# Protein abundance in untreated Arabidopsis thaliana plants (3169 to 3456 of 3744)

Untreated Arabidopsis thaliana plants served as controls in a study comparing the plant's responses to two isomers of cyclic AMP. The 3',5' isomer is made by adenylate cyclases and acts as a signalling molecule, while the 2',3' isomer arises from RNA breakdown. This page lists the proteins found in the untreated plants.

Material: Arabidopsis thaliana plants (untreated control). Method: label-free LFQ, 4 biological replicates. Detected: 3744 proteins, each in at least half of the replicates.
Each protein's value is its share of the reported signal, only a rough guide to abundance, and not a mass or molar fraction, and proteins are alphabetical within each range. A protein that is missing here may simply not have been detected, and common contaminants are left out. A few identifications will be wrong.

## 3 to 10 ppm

| gene | description |
| --- | --- |
| 5FCL | 5-formyltetrahydrofolate cyclo-ligase, mitochondrial |
| AAE1 | Butanoate--CoA ligase AAE1 |
| AAK6 | Adenylate kinase isoenzyme 6 homolog |
| AAPT2 | Choline/ethanolaminephosphotransferase 2 |
| ABCB19 | ABC transporter B family member 19 |
| ABCB4 | ABC transporter B family member 4 |
| ABCF5 | ABC transporter F family member 5 |
| ACCT1 | Acetyl-CoA acetyltransferase 1 |
| AIG2C | Protein AIG2 C |
| AKR4C11 | Aldo-keto reductase family 4 member C11 |
| AP5M | AP-5 complex subunit mu |
| APL3 | Glucose-1-phosphate adenylyltransferase large subunit 3, chloroplastic |
| At1g01630 | Putative polyphosphoinositide binding protein |
| At1g01930 | Uncharacterized protein At1g01930 |
| At1g07080 | At1g07080/F10K1_15 |
| At1g07830 | Large ribosomal subunit protein uL29m |
| At1g08220 | AT1G08220-like protein |
| At1g09150 | (thale cress) hypothetical protein |
| At1g10310 | NADPH-dependent pterin aldehyde reductase |
| At1g13690 | (thale cress) hypothetical protein |
| At1g17620 | (thale cress) hypothetical protein |
| At1g24300 | GYF domain-containing protein |
| At1g24610 | (thale cress) hypothetical protein |
| At1g28140 | F3H9.20 protein |
| At1g31850 | Probable methyltransferase PMT20 |
| At1g33780 | Electron transporter, putative (DUF179) |
| AT1G34220.2 |  |
| At1g35420 | Carboxymethylenebutenolidase homolog |
| At1g36280 | Adenylosuccinate lyase |
| At1g44820 | At1g44820 |
| At1g48210 | Protein kinase superfamily protein |
| At1g53645 | Uncharacterized protein At1g53645 |
| At1g64880 | S5 DRBM domain-containing protein |
| At1g66130 | NAD(P)-binding Rossmann-fold superfamily protein |
| At1g69460 | Transmembrane emp24 domain-containing protein p24delta10 |
| At1g70190 | F20P5.9 protein |
| At1g70820 | phosphoglucomutase (alpha-D-glucose-1,6-bisphosphate-dependent) |
| At1g72880 | AT1G72880 protein |
| At1g75510 | At1g75700 |
| At2g01600 | Putative clathrin assembly protein At2g01600 |
| At2g03640 | At2g03640 |
| At2g14835 | Expressed protein |
| AT2G16940 | CC1- LIKE SPLICING FACTOR |
| At2g17033 | Pentatricopeptide repeat-containing protein At2g17033 |
| At2g18900 | Uncharacterized protein At2g18900 |
| At2g19790 | AP-4 complex subunit sigma |
| At2g20020 | CRS2-associated factor 1, chloroplastic |
| At2g20050/At2g20040 | Protein phosphatase 2C and cyclic nucleotide-binding/kinase domain-containing protein |
| At2g20330 | overly zinc sensitive3 |
| At2g20940 | DUF1279 domain-containing protein |
| At2g21960 | Expressed protein |
| At2g23120 | Expressed protein |
| At2g26210 | Uncharacterized protein At2g26210 |
| At2g26340 | Expressed protein |
| At2g29320/TRI | Tropinone reductase homolog At2g29320 |
| At2g30620 | Histone H1.2 |
| AT2G31060 | EMBRYO DEFECTIVE 2785 |
| At2g34310 | Uncharacterized protein |
| At2g34810 | Berberine bridge enzyme-like 16 |
| At2g39630 | Nucleotide-diphospho-sugar transferases superfamily protein |
| At2g43610 | Endochitinase At2g43610 |
| At2g45640 | Histone deacetylase complex subunit SAP18 |
| AT3G03270 | Hypoxia Responsive Universal Stress Protein 1 |
| At3g03570 | (thale cress) hypothetical protein |
| AT3G05000.1 |  |
| AT3G05090.3 | LATERAL ROOT STIMULATOR 1 |
| At3g05900 | Uncharacterized protein |
| At3g09890 | (thale cress) hypothetical protein |
| At3g12640 | RNA binding (RRM/RBD/RNP motifs) family protein |
| At3g13990 | GBF-interacting protein 1 N-terminal domain-containing protein |
| At3g15410 | Leucine-rich repeat (LRR) family protein |
| AT3G17900 | TRAPP-interacting plant protein |
| At3g18760 | Translation elongation factor EF1B/ribosomal protein S6 family protein |
| At3g22520 | DUF7081 domain-containing protein |
| At3g22980 | Elongation factor-like 1 |
| AT3G24200.1 |  |
| At3g25290 | Cytochrome b561 and DOMON domain-containing protein At3g25290 |
| At3g26380 | Alpha-galactosidase |
| At3g50370 | Uncharacterized protein |
| At3g52610 | GATA zinc finger protein |
| At3g53390 | Transducin/WD40 repeat-like superfamily protein |
| AT3G56130 | biotin/lipoyl attachment domain containing 1, BCCP-Like Protein 3 |
| AT4G02120.4 | CTP synthase 3 |
| At4g02860 | D-amino acid racemase2 |
| At4g03020 | Transducin family protein |
| At4g03150 | Uncharacterized protein |
| At4g15770 | At4g15770 |
| AT4G17010.1 |  |
| At4g22000 | (thale cress) hypothetical protein |
| At4g23620 | Ribosomal protein L25/Gln-tRNA synthetase, anti-codon-binding domain-containing protein |
| AT4G23820.1 |  |
| At4g26220 | Probable caffeoyl-CoA O-methyltransferase At4g26220 |
| At4g31140 | Glucan endo-1,3-beta-glucosidase 5 |
| At4g32605 | AT4G32605 protein |
| At4g34215 | Probable carbohydrate esterase At4g34215 |
| At4g37330 | cytochrome P450, family 81, subfamily D, polypeptide 4 |
| At4g37550 | Acetamidase/Formamidase family protein |
| AT4G38810.2 | CALCIUM SENSOR |
| At4g39820 | Uncharacterized protein At4g39820 |
| AT5G03880.1 |  |
| At5g03900 | Uncharacterized protein At5g03900, chloroplastic |
| At5g04885 | Uncharacterized protein At5g04885 |
| At5g05200 | Uncharacterized aarF domain-containing protein kinase At5g05200, chloroplastic |
| At5g11580 | Regulator of chromosome condensation (RCC1) family protein |
| At5g11680 | Classical AGP protein |
| At5g12410 | THUMP domain-containing protein |
| At5g13210 | AT5g13210/T31B5_30 |
| At5g14170 | SWI/SNF complex component SNF12 homolog |
| At5g15640 | Mitochondrial substrate carrier family protein |
| At5g15980 | Small ribosomal subunit protein mS81 (rPPR8) |
| At5g16730 | WEB family protein At5g16730, chloroplastic |
| At5g20600 | AT5g20600/F7C8_190 |
| At5g20660 | Zn-dependent exopeptidases superfamily protein |
| At5g22120 | Uncharacterized protein At5g22120 |
| At5g26110 | non-specific serine/threonine protein kinase |
| AT5G42070.1 |  |
| At5g48020 | 2-oxoglutarate (2OG) and Fe(II)-dependent oxygenase superfamily protein |
| At5g51220 | Uncharacterized protein At5g51220 |
| AT5G59730 | exocyst subunit exo70 family protein H7 |
| At5g62140 | Uncharacterized protein At5g62140 |
| At5g64650 | 50S ribosomal protein L17 |
| AT5G64670.1 |  |
| At5g65840 | Thioredoxin superfamily protein |
| ATG3 | Autophagy-related protein 3 |
| AXR4 | Protein AUXIN RESPONSE 4 |
| B''ALPHA | Serine/threonine protein phosphatase 2A regulatory subunit B''alpha |
| BAK1/SERK5/SERK4/… | BRASSINOSTEROID INSENSITIVE 1-associated receptor kinase 1 |
| BCA3 | Beta carbonic anhydrase 3 |
| BGAL2 | Beta-galactosidase 2 |
| BGLU40 | Beta-glucosidase 40 |
| CB5LP | Cytochrome B5-like protein |
| CBSDUFCH1 | Putative DUF21 domain-containing protein At3g13070, chloroplastic |
| CESA6/CESA5 | Cellulose synthase A catalytic subunit 6 [UDP-forming] |
| ChlADR2 | NADPH-dependent aldehyde reductase 2, chloroplastic |
| CHS | Chalcone synthase |
| CKL1 | Casein kinase 1-like protein 1 |
| CLPD | Chaperone protein ClpD, chloroplastic |
| CP31A | 31 kDa ribonucleoprotein, chloroplastic |
| CPN10-1 | 10 kDa chaperonin 1, chloroplastic |
| CRB | 12S seed storage protein CRB |
| CTPA2 | Carboxyl-terminal-processing peptidase 2, chloroplastic |
| CuAOalpha2 | Amine oxidase [copper-containing] alpha 2, peroxisomal |
| CYP26-2 | Peptidyl-prolyl cis-trans isomerase CYP26-2, chloroplastic |
| CYP705A5 | Cytochrome P450 705A5 |
| CYP71 | Peptidyl-prolyl cis-trans isomerase CYP71 |
| CYP71A16 | Cytochrome P450 71A16 |
| CYP71B2 | Cytochrome P450 71B2 |
| CYP71B22 | Cytochrome P450 71B22 |
| CYP81F4 | Cytochrome P450 81F4 |
| CYP89A2 | Cytochrome P450 89A2 |
| CYTC-2 | Cytochrome c-2 |
| D2HGDH | D-2-hydroxyglutarate dehydrogenase, mitochondrial |
| DEGP8 | Protease Do-like 8, chloroplastic |
| DER1 | Derlin-1 |
| EGY1 | Probable zinc metalloprotease EGY1, chloroplastic |
| EIF4B1 | Eukaryotic translation initiation factor 4B1 |
| ELM1 | Mitochondrial fission protein ELM1 |
| F3H | Naringenin,2-oxoglutarate 3-dioxygenase |
| FAD2 | Delta(12)-fatty-acid desaturase |
| FTSHI5 | Probable inactive ATP-dependent zinc metalloprotease FTSHI 5, chloroplastic |
| G6PD3 | Glucose-6-phosphate 1-dehydrogenase 3, chloroplastic |
| GB1 | Guanine nucleotide-binding protein subunit beta |
| GET3C | ATPase GET3C |
| GGCT2;3 | Gamma-glutamylcyclotransferase 2-3 |
| GOS12 | Golgi SNAP receptor complex member 1-2 |
| GPAT8 | Probable glycerol-3-phosphate acyltransferase 8 |
| GRIP | Protein GRIP |
| GRP23 | Pentatricopeptide repeat-containing protein At1g10270 |
| GRV2 | DnaJ homolog subfamily C GRV2 |
| HDA5 | Histone deacetylase 5 |
| HEN2 | DExH-box ATP-dependent RNA helicase DExH10 |
| HOL3 | Probable thiol methyltransferase 2 |
| HOS1 | E3 ubiquitin-protein ligase HOS1 |
| I-2 | Protein phosphatase inhibitor 2 |
| IQD2 | Protein IQ-DOMAIN 2 |
| IQD28 | Protein IQ-DOMAIN 28 |
| IQD29 | Protein IQ-DOMAIN 29 |
| KEG | E3 ubiquitin-protein ligase KEG |
| KIN11 | SNF1-related protein kinase catalytic subunit alpha KIN11 |
| KIN13B | Kinesin-like protein KIN-13B |
| KNAT4/KNAT3/KNAT5 | Homeobox protein knotted-1-like 4 |
| LARP6B | La-related protein 6B |
| LIG1 | DNA ligase 1 |
| LKR/SDH | Alpha-aminoadipic semialdehyde synthase |
| LPCAT2/LPCAT1 | Lysophospholipid acyltransferase 2 |
| LPP3 | Putative lipid phosphate phosphatase 3, chloroplastic |
| LRR1 | Leucine-rich repeat protein 1 |
| LSF1 | Phosphoglucan phosphatase LSF1, chloroplastic |
| LSG1-2 | GTPase LSG1-2 |
| LUT2 | Lycopene epsilon cyclase, chloroplastic |
| MKK5 | Mitogen-activated protein kinase kinase 5 |
| MNS3 | Mannosyl-oligosaccharide 1,2-alpha-mannosidase MNS3 |
| MOCS3 | Adenylyltransferase and sulfurtransferase MOCS3 |
| MOS14 | Transportin MOS14 |
| MRF2 | MA3 DOMAIN-CONTAINING TRANSLATION REGULATORY FACTOR 2 |
| MSSP1 | Monosaccharide-sensing protein 1 |
| NFD3 | Small ribosomal subunit protein uS11m |
| NFD5 | Small ribosomal subunit protein mS77 (rPPR2) |
| NOA1 | NO-associated protein 1, chloroplastic/mitochondrial |
| NOB1 | RNA-binding NOB1-like protein |
| NRPB5A | DNA-directed RNA polymerases II and IV subunit 5A |
| NUP62 | Nuclear pore complex protein NUP62 |
| P5CSA | Delta-1-pyrroline-5-carboxylate synthase A |
| PAO5 | Probable polyamine oxidase 5 |
| PAP18 | Purple acid phosphatase 18 |
| PBP2 | PYK10-binding protein 2 |
| PDIL1-4 | Protein disulfide isomerase-like 1-4 |
| PEP | RNA-binding KH domain-containing protein PEPPER |
| PER23 | Peroxidase 23 |
| PEX11A | Peroxisomal membrane protein 11A |
| PEX5 | Peroxisome biogenesis protein 5 |
| PEX7 | Peroxisome biogenesis protein 7 |
| PFD3 | Prefoldin subunit 3 |
| PGL2 | Probable 6-phosphogluconolactonase 2 |
| PHT1-2/PHT1-1 | Probable inorganic phosphate transporter 1-2 |
| PHYB | Phytochrome B |
| PI4KA1 | Phosphatidylinositol 4-kinase alpha 1 |
| PIN3 | Auxin efflux carrier component 3 |
| PNG1 | Peptide-N(4)-(N-acetyl-beta-glucosaminyl)asparagine amidase |
| PP7 | Serine/threonine-protein phosphatase 7 |
| PREP2 | Presequence protease 2, chloroplastic/mitochondrial |
| PRMT12 | Probable protein arginine N-methyltransferase 1.2 |
| PSA2 | Protein PHOTOSYSTEM I ASSEMBLY 2, chloroplastic |
| PTI11 | PTI1-like tyrosine-protein kinase 1 |
| PTST | Protein PTST, chloroplastic |
| PUMP5 | Mitochondrial uncoupling protein 5 |
| PUMY | Pseudouridine-5'-phosphate glycosidase |
| PUX2 | Plant UBX domain-containing protein 2 |
| PXN | Peroxisomal nicotinamide adenine dinucleotide carrier |
| QUA2 | Probable pectin methyltransferase QUA2 |
| RAD23B | Ubiquitin receptor RAD23b |
| RAR1 | Cysteine and histidine-rich domain-containing protein RAR1 |
| RBG3 | Glycine-rich RNA-binding protein 3, mitochondrial |
| RBL15 | Rhomboid-like protein 15 |
| RD21C | Probable cysteine protease RD21C |
| REIL2 | Cytoplasmic 60S subunit biogenesis factor REI1 homolog 2 |
| RER1C | Protein RER1C |
| RGTA1 | Geranylgeranyl transferase type-2 subunit alpha 1 |
| RH12 | DEAD-box ATP-dependent RNA helicase 12 |
| RH51 | DEAD-box ATP-dependent RNA helicase 51 |
| RH52 | DEAD-box ATP-dependent RNA helicase 52 |
| RH9 | DEAD-box ATP-dependent RNA helicase 9, mitochondrial |
| RLF | Cytochrome b5 domain-containing protein RLF |
| RLM3 | Disease resistance protein RLM3 |
| RNU1 | U1 small nuclear ribonucleoprotein 70 kDa |
| RPP8L4 | Probable disease resistance RPP8-like protein 4 |
| RPS11B | Small ribosomal subunit protein uS17y |
| RPS29A | Small ribosomal subunit protein uS14z/uS14y/uS14x |
| RRP5 | rRNA biogenesis protein RRP5 |
| SBE2.1 | 1,4-alpha-glucan-branching enzyme 2-1, chloroplastic/amyloplastic |
| SCAMP4 | Secretory carrier-associated membrane protein 4 |
| SCPL42 | Serine carboxypeptidase-like 42 |
| SCY1 | Preprotein translocase subunit SCY1, chloroplastic |
| SEC6 | Exocyst complex component SEC6 |
| SMU1 | Suppressor of mec-8 and unc-52 protein homolog 1 |
| SRC2 | Protein SRC2 homolog |
| SS3 | Starch synthase 3, chloroplastic/amyloplastic |
| SVR1 | Putative ribosomal large subunit pseudouridine synthase SVR1, chloroplastic |
| SYP32 | Syntaxin-32 |
| SYP61 | Syntaxin-61 |
| TDT | Tonoplast dicarboxylate transporter |
| TDX | TPR repeat-containing thioredoxin TDX |
| TENA_E | Bifunctional TENA-E protein |
| TET8 | Tetraspanin-8 |
| TOL2 | TOM1-like protein 2 |
| TOL3 | TOM1-like protein 3 |
| TOPP3 | Serine/threonine-protein phosphatase PP1 isozyme 3 |
| TRPA1 | Tryptophan synthase alpha chain |
| TRS130 | Trafficking protein particle complex II-specific subunit 130 homolog |
| TYW1 | S-adenosyl-L-methionine-dependent tRNA 4-demethylwyosine synthase |
| U2AF65A | Splicing factor U2af large subunit A |
| UBA2C | UBP1-associated protein 2C |
| UGD1 | UDP-glucose 6-dehydrogenase 1 |
| UGT73B5/UGT73B4 | UDP-glycosyltransferase 73B5 |
| UGT87A2 | UDP-glycosyltransferase 87A2 |
| UKL2 | Uridine/cytidine kinase UKL1, chloroplastic |
| VAMP713 | Vesicle-associated membrane protein 713 |
| VDE1 | Violaxanthin de-epoxidase, chloroplastic |
| VPS18 | Vacuolar sorting protein 18 |
| VPS45 | Vacuolar protein sorting-associated protein 45 homolog |
| VPS52/P2 | Vacuolar protein sorting-associated protein 52 A |
| WDR12 | Ribosome biogenesis protein WDR12 homolog |
| WIN2/At5g24940 | Probable protein phosphatase 2C 59 |
| WLIM1 | LIM domain-containing protein WLIM1 |
| XRN4 | 5'-3' exoribonuclease 4 |
| YAO | U3 snoRNP-associated protein-like YAO |
| ZEU1 | Thymidylate kinase |
| ZFWD2 | Zinc finger CCCH domain-containing protein 63 |